**Bacteroides thetaiotaomicron SusC homolog (BT_3310) [Q8A2J5]**

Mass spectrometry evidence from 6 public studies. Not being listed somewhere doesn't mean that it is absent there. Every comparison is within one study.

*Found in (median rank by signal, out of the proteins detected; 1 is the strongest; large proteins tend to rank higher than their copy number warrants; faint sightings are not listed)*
• cultured cells; no. 990 of 2000 (3 studies, 430 to 1300)
• cultured cells (Bacteroides thetaiotaomicron with Agathobacter rectalis); no. 1000 of 2000 (1 study)

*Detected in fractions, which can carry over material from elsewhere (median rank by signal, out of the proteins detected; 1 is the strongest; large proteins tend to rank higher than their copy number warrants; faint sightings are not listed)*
• cultured cells, outer membrane vesicles; no. 130 of 760 (1 study)
• cultured cells, membranes; no. 570 of 3200 (1 study)

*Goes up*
• yeast protein vs glucose as sole carbon source — Bacteroides thetaiotaomicron VPI-5482 cultures in minimal medium — 6.6-fold (n=3)
• co-culture with Agathobacter rectalis vs mono-culture — Bacteroides thetaiotaomicron grown anaerobically in mGAM medium — 1.6-fold (n=4)

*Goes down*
• egg-white protein vs yeast protein as sole carbon source — Bacteroides thetaiotaomicron VPI-5482 cultures in minimal medium — 6.9-fold (n=4)
• glucose-6-phosphate dehydrogenase (BT1221) deletion vs wild type — outer membrane vesicles from cultures of Bacteroides thetaiotaomicron VPI-5482 — 1.7-fold (n=5)
• BT1221 (G6PDH) deletion vs wild type — whole cells of Bacteroides thetaiotaomicron VPI-5482 — 2.4-fold (n=6)
• rokA (glucokinase) deletion vs wild type — whole cells of Bacteroides thetaiotaomicron VPI-5482 — 1.8-fold (n=5)
• rokA deletion in ppGpp0 background vs ppGpp0 alone — whole cells of Bacteroides thetaiotaomicron VPI-5482 — 1.9-fold (n=6)